**Methyltransferase like 7A2 (Tmt1a2) in Mus musculus**

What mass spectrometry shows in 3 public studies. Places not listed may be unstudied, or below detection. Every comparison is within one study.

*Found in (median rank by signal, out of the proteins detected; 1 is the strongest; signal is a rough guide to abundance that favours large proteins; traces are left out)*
- kidney tubules [rank 1900 of 6600 (1 study)]
- distal colon [rank 4100 of 6000 (1 study)]

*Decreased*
- kidney of adult mice; unilateral ureteral obstruction vs sham operation: 5.2-fold (n=5)